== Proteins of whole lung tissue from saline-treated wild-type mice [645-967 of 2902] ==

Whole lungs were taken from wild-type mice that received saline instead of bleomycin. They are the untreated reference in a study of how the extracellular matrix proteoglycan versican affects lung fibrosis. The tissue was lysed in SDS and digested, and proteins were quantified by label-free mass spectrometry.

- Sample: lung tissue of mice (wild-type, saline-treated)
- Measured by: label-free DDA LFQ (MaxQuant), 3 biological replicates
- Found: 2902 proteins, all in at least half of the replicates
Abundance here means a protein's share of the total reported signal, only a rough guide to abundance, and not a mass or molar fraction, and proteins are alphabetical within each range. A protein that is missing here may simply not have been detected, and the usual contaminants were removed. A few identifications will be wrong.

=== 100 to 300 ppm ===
Gene name	Name
Abca3	Phospholipid-transporting ATPase ABCA3
Abcb1a/Abcb1b	ATP-dependent translocase ABCB1
Acadsb	Short/branched chain specific acyl-CoA dehydrogenase, mitochondrial
Acly	ATP-citrate synthase
Acsl4	Long-chain-fatty-acid--CoA ligase 4
Actr1a	Alpha-centractin
Actr2	Actin-related protein 2
Adam10	Disintegrin and metalloproteinase domain-containing protein 10
Add1	Alpha-adducin
Add3	Gamma-adducin
Afdn	Afadin
Agk	Acylglycerol kinase, mitochondrial
Ahcy	Adenosylhomocysteinase
Ahnak2	
Akap12	A-kinase anchor protein 12
Akr1b1	Aldo-keto reductase family 1 member B1
Anp32a	Acidic leucine-rich nuclear phosphoprotein 32 family member A
Anpep	Aminopeptidase N
Ap1g1	AP-1 complex subunit gamma-1
Ap3b1	AP-3 complex subunit beta-1
Apoe	Apolipoprotein E
Apoh	Beta-2-glycoprotein 1
Arf6	ADP-ribosylation factor 6
Arl8a	ADP-ribosylation factor-like protein 8A
Arpc1b	Actin-related protein 2/3 complex subunit 1B
Arrb1	Beta-arrestin-1
Asah1	Acid ceramidase
Atp5mg	ATP synthase F(0) complex subunit g, mitochondrial
Atp5mk	ATP synthase F(0) complex subunit k, mitochondrial
Atp6v0d1	V-type proton ATPase subunit d 1
Atp6v1a	V-type proton ATPase catalytic subunit A
Atrx	Transcriptional regulator ATRX
C1qbp	Complement component 1 Q subcomponent-binding protein, mitochondrial
Ca2	Carbonic anhydrase 2
Cadm1	Cell adhesion molecule 1
Calu	Calumenin
Camk2d	Calcium/calmodulin-dependent protein kinase type II subunit delta
Capn1	Calpain-1 catalytic subunit
Cavin3	Caveolae-associated protein 3
Cd200	OX-2 membrane glycoprotein
Cd38	ADP-ribosyl cyclase/cyclic ADP-ribose hydrolase 1
Cenpv	Centromere protein V
Chchd3	MICOS complex subunit Mic19
Chd4	Chromodomain-helicase-DNA-binding protein 4
Cldn5	Claudin-5
Clic4	Chloride intracellular channel protein 4
Col18a1	Collagen alpha-1(XVIII) chain
Col4a1	Collagen alpha-1(IV) chain
Copg1	Coatomer subunit gamma-1
Cox6b1	Cytochrome c oxidase subunit 6B1
Cpt1a	Carnitine O-palmitoyltransferase 1, liver isoform
Crocc2	Ciliary rootlet coiled-coil protein 2
Cspg4	Chondroitin sulfate proteoglycan 4
Ctsd	Cathepsin D
Cxadr	Coxsackievirus and adenovirus receptor homolog
Dars1	Aspartate--tRNA ligase, cytoplasmic
Dctn2	Dynactin subunit 2
Ddx1	ATP-dependent RNA helicase DDX1
Ddx17	Probable ATP-dependent RNA helicase DDX17
Ddx3y	ATP-dependent RNA helicase DDX3Y
Dlat	Dihydrolipoyllysine-residue acetyltransferase component of pyruvate dehydrogenase complex, mitochondrial
Dld	Dihydrolipoyl dehydrogenase, mitochondrial
Dlst	Dihydrolipoyllysine-residue succinyltransferase component of 2-oxoglutarate dehydrogenase complex, mitochondrial
Dusp3	Dual specificity protein phosphatase 3
Eci1	Enoyl-CoA delta isomerase 1, mitochondrial
Eef1d	Elongation factor 1-delta
Efemp1	EGF-containing fibulin-like extracellular matrix protein 1
Eif2s1	Eukaryotic translation initiation factor 2 subunit 1
Eif4a3	Eukaryotic initiation factor 4A-III
Eif5a/Eif5a2	Eukaryotic translation initiation factor 5A-1
Elavl1	ELAV-like protein 1
Endod1	Endonuclease domain-containing 1 protein
Eng	Endoglin
Epb41	Protein 4.1
Eppk1	Epiplakin
Epx	Eosinophil peroxidase
Erp44	Endoplasmic reticulum resident protein 44
Esyt2	Extended synaptotagmin-2
Fau	Ubiquitin-like FUBI-ribosomal protein eS30 fusion protein
Fh	Fumarate hydratase, mitochondrial
Flii	Protein flightless-1 homolog
Ftl1	Ferritin light chain 1
Gbp2	Guanylate-binding protein 2
Glg1	Golgi apparatus protein 1
Gng12	Guanine nucleotide-binding protein G(I)/G(S)/G(O) subunit gamma-12
Gpx1	Glutathione peroxidase 1
Gpx4	Phospholipid hydroperoxide glutathione peroxidase GPX4
Gsta4	Glutathione S-transferase A4
Gstk1	Glutathione S-transferase kappa 1
Gucy1a1	Guanylate cyclase soluble subunit alpha-1
Gyg1	Glycogenin-1
H2-Aa	H-2 class II histocompatibility antigen, A-B alpha chain
H2-Ab1	H-2 class II histocompatibility antigen, A beta chain
H2bu2/H2bc26/H2bc21	H2B.U histone 2
H6pd	GDH/6PGL endoplasmic bifunctional protein
Hadh	Hydroxyacyl-coenzyme A dehydrogenase, mitochondrial
Hmgb2	High mobility group protein B2
Hnrnpa0	Heterogeneous nuclear ribonucleoprotein A0
Hnrnpa1	Heterogeneous nuclear ribonucleoprotein A1
Hnrnpd	Heterogeneous nuclear ribonucleoprotein D0
Hsd17b10	3-hydroxyacyl-CoA dehydrogenase type-2
Hspa13	Heat shock 70 kDa protein 13
Hspe1	10 kDa heat shock protein, mitochondrial
Idh3b	Isocitrate dehydrogenase
Kank3	KN motif and ankyrin repeat domain-containing protein 3
Kdsr	3-ketodihydrosphingosine reductase
Kif5b	Kinesin-1 heavy chain
Lama2	Laminin subunit alpha-2
Lamp1	Lysosome-associated membrane glycoprotein 1
Lamp2	Lysosome-associated membrane glycoprotein 2
Ldhb	L-lactate dehydrogenase B chain
Lima1	LIM domain and actin-binding protein 1
Lin7c	Protein lin-7 homolog C
Lman2l	VIP36-like protein
Lpp	Lipoma-preferred partner homolog
Lsp1	Lymphocyte-specific protein 1
Ly6c1/Ly6c2	Lymphocyte antigen 6C1
Mapk3	Mitogen-activated protein kinase 3
Matr3	Matrin-3
Mcu	Calcium uniporter protein, mitochondrial
Mfge8	Lactadherin
Mgat1	Alpha-1,3-mannosyl-glycoprotein 2-beta-N-acetylglucosaminyltransferase
Misp3	MISP family member 3
Mlec	Malectin
Mpc2	Mitochondrial pyruvate carrier 2
Mtarc2	Mitochondrial amidoxime reducing component 2
Mtatp8	ATP synthase F(0) complex subunit 8
Mtch1	Mitochondrial carrier homolog 1
Mtdh	Protein LYRIC
Myadm	Myeloid-associated differentiation marker
Nap1l1	Nucleosome assembly protein 1-like 1
Napsa	Napsin-A
Nckap1	Nck-associated protein 1
Ndufa10	NADH dehydrogenase [ubiquinone] 1 alpha subcomplex subunit 10, mitochondrial
Ndufa9	NADH dehydrogenase [ubiquinone] 1 alpha subcomplex subunit 9, mitochondrial
Ndufs2	NADH dehydrogenase [ubiquinone] iron-sulfur protein 2, mitochondrial
Ndufs3	NADH dehydrogenase [ubiquinone] iron-sulfur protein 3, mitochondrial
Ndufs5	NADH dehydrogenase [ubiquinone] iron-sulfur protein 5
Ndufv1	NADH dehydrogenase [ubiquinone] flavoprotein 1, mitochondrial
Nebl	LIM zinc-binding domain-containing Nebulette
Nes	Nestin
Ngp	Neutrophilic granule protein
Niban1	Protein Niban 1
Nono	Non-POU domain-containing octamer-binding protein
Nop56	Nucleolar protein 56
Nop58	Nucleolar protein 58
Nucb1	Nucleobindin-1
Opa1	Dynamin-like GTPase OPA1, mitochondrial
Pacsin2	Protein kinase C and casein kinase substrate in neurons protein 2
Pafah1b1	Platelet-activating factor acetylhydrolase IB subunit beta
Park7	Parkinson disease protein 7 homolog
Patj	InaD-like protein
Pcbp2	Poly(rC)-binding protein 2
Pcca	Propionyl-CoA carboxylase alpha chain, mitochondrial
Pdcd6	Programmed cell death protein 6
Pdlim2	PDZ and LIM domain protein 2
Pgd	6-phosphogluconate dehydrogenase, decarboxylating
Pgrmc2	Membrane-associated progesterone receptor component 2
Picalm	Phosphatidylinositol-binding clathrin assembly protein
Pign	GPI ethanolamine phosphate transferase 1
Plin3	Perilipin-3
Plxnb2	Plexin-B2
Ppp1r12a	Protein phosphatase 1 regulatory subunit 12A
Prdx5	Peroxiredoxin-5, mitochondrial
Prkaca	cAMP-dependent protein kinase catalytic subunit alpha
Prkcsh	Glucosidase 2 subunit beta
Prpf8	Pre-mRNA-processing-splicing factor 8
Psap	Prosaposin
Psma1	Proteasome subunit alpha type-1
Psma5	Proteasome subunit alpha type-5
Psma6	Proteasome subunit alpha type-6
Psma7	Proteasome subunit alpha type-7
Psmc3	26S proteasome regulatory subunit 6A
Psme2	Proteasome activator complex subunit 2
Ptma	Prothymosin alpha
Pura	Transcriptional activator protein Pur-alpha
Rab1b	Ras-related protein Rab-1B
Rab21	Ras-related protein Rab-21
Rab3d	Ras-related protein Rab-3D
Rab8a	Ras-related protein Rab-8A
Ralb	Ras-related protein Ral-B
Raly	RNA-binding protein Raly
Ramp2	Receptor activity-modifying protein 2
Ran	GTP-binding nuclear protein Ran
Rasip1	Ras-interacting protein 1
Rbbp4	Histone-binding protein RBBP4
Rbmxl1	RNA binding motif protein, X-linked-like-1
Rcn2	Reticulocalbin-2
Reep5	Receptor expression-enhancing protein
Rmdn2	Regulator of microtubule dynamics protein 2
Rpl28	Large ribosomal subunit protein eL28
Rpl38	Large ribosomal subunit protein eL38
Rpl8	Large ribosomal subunit protein uL2
Rps23	Small ribosomal subunit protein uS12
Rps27l	Small ribosomal subunit protein eS27-like
Rps28	Small ribosomal subunit protein eS28
Rtcb	RNA-splicing ligase RtcB homolog
Ruvbl1	RuvB-like 1
Ruvbl2	RuvB-like 2
S100a13	Protein S100-A13
S100a8	Protein S100-A8
S100a9	Protein S100-A9
Sar1a	Small COPII coat GTPase SAR1A
Septin11	Septin-11
Septin7	Septin-7
Septin8	Septin-8
Serpina1c/Serpina1a	Alpha-1-antitrypsin 1-3
Serpina1d	Alpha-1-antitrypsin 1-4
Serpinb6b	NK13
Serpinb9	Leukocyte elastase inhibitor
Serpinc1	Antithrombin-III
Sftpd	Pulmonary surfactant-associated protein D
Sfxn1	Sideroflexin-1
Slc25a1	Tricarboxylate transport protein, mitochondrial
Slc25a20	Mitochondrial carnitine/acylcarnitine carrier protein
Slc25a24	Mitochondrial adenyl nucleotide antiporter SLC25A24
Slc3a2	Amino acid transporter heavy chain SLC3A2
Slc4a1	Band 3 anion transport protein
Smarca5	SWI/SNF-related matrix-associated actin-dependent regulator of chromatin subfamily A member 5
Snap23	Synaptosomal-associated protein 23
Snrpd3	Small nuclear ribonucleoprotein Sm D3
Snx2	Sorting nexin-2
Sod2	Superoxide dismutase [Mn], mitochondrial
Sorbs1	Sorbin and SH3 domain-containing protein 1
Sort1	Sortilin
Sparc	SPARC
Sri	Sorcin
Srprb	Signal recognition particle receptor subunit beta
Srsf2	Serine/arginine-rich splicing factor 2
Srsf3	Serine/arginine-rich splicing factor 3
Srsf5	Serine/arginine-rich splicing factor 5
Srsf7	Serine/arginine-rich splicing factor 7
Ssr1	Translocon-associated protein subunit alpha
Ssrp1	FACT complex subunit SSRP1
Stat3	Signal transducer and activator of transcription 3
Stip1	Stress-induced-phosphoprotein 1
Stt3b	Dolichyl-diphosphooligosaccharide--protein glycosyltransferase subunit STT3B
Stx12	Syntaxin-12
Stxbp2	Syntaxin-binding protein 2
Sucla2	Succinate--CoA ligase [ADP-forming] subunit beta, mitochondrial
Supt16h	FACT complex subunit SPT16
Syncrip	Heterogeneous nuclear ribonucleoprotein Q
Tap1	Antigen peptide transporter 1
Tap2	Antigen peptide transporter 2
Tardbp	TAR DNA-binding protein 43
Tgfb1i1	Transforming growth factor beta-1-induced transcript 1 protein
Tinagl1	Tubulointerstitial nephritis antigen-like
Tmed2	Transmembrane emp24 domain-containing protein 2
Tmem109	Voltage-gated monoatomic cation channel TMEM109
Tmx3	Protein disulfide-isomerase TMX3
Tns2	Tensin-2
Top1	DNA topoisomerase 1
Tpd52l2	Tumor protein D54
Trim28	Transcription intermediary factor 1-beta
Tuba4a	Tubulin alpha-4A chain
Txndc5	Thioredoxin domain-containing protein 5
Ube2n	Ubiquitin-conjugating enzyme E2 N
Ugt1a6	UDP-glucuronosyltransferase 1A6
Vamp8	Vesicle-associated membrane protein 8
Vapa	Vesicle-associated membrane protein-associated protein A
Vapb	Vesicle-associated membrane protein-associated protein B
Vps35	Vacuolar protein sorting-associated protein 35
Xdh	Xanthine dehydrogenase/oxidase
Ybx1	Y-box-binding protein 1
Ywhah	14-3-3 protein eta

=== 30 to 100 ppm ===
Gene	Protein name
Acad9	Complex I assembly factor ACAD9, mitochondrial
Adgre5	Adhesion G protein-coupled receptor E5
Ahsg	Alpha-2-HS-glycoprotein
Akr1a1	Aldo-keto reductase family 1 member A1
Ap1b1	AP-1 complex subunit beta-1
Api5	Apoptosis inhibitor 5
Apoa4	Apolipoprotein A-IV
Arg1	Arginase-1
Arpc5	Actin-related protein 2/3 complex subunit 5
Asxl3	Putative Polycomb group protein ASXL3
Atp6v0a1	V-type proton ATPase 116 kDa subunit a 1
Ckb	Creatine kinase B-type
Clic3	Chloride intracellular channel protein 3
Clta	Clathrin light chain A
Cndp2	Cytosolic non-specific dipeptidase
Cnn1	Calponin-1
Crocc	Rootletin
Ctnna2	Catenin alpha-2
Ddb1	DNA damage-binding protein 1
Dlg1	Disks large homolog 1
Elovl1	Very long chain fatty acid elongase 1
Fus	RNA-binding protein FUS
Gc	Vitamin D-binding protein
Hdlbp	Vigilin
Hnrnpr	Heterogeneous nuclear ribonucleoprotein Q
Hnrnpul2	Heterogeneous nuclear ribonucleoprotein U-like protein 2
Hspa1a/Hspa1b	Heat shock 70 kDa protein 1A
Idh1	Isocitrate dehydrogenase [NADP] cytoplasmic
Ifi47	GTP-binding protein
Itgav	Integrin alpha-V
Map2k1	Dual specificity mitogen-activated protein kinase kinase 1
Mapre1	Microtubule-associated protein RP/EB family member 1
Mpo	Myeloperoxidase
Pde5a	cGMP-specific 3',5'-cyclic phosphodiesterase
Pdha1	Pyruvate dehydrogenase E1 component subunit alpha, somatic form, mitochondrial
Pdlim1	PDZ and LIM domain protein 1
Pitpna	Phosphatidylinositol transfer protein alpha isoform
Prdx3	Thioredoxin-dependent peroxide reductase, mitochondrial
Psmb4	Proteasome subunit beta type-4
Psmd11	26S proteasome non-ATPase regulatory subunit 11
Rab12	Ras-related protein Rab-12
Rab5b	Ras-related protein Rab-5B
Rer1	Protein RER1
Rnh1	Ribonuclease inhibitor
Rpl19	Large ribosomal subunit protein eL19
Rps26	Small ribosomal subunit protein eS26
Rps6ka3	Ribosomal protein S6 kinase alpha-3
Smc3	Structural maintenance of chromosomes protein 3
Spcs2	Signal peptidase complex subunit 2
Stxbp1	Syntaxin-binding protein 1
Sun1	SUN domain-containing protein 1
Svil	Supervillin
Taldo1	Transaldolase
Tmsb4x	Thymosin beta-4
Tns3	Tensin-3
Tomm70	Mitochondrial import receptor subunit TOM70
Uso1	General vesicular transport factor p115
Vwa5a	von Willebrand factor A domain-containing protein 5A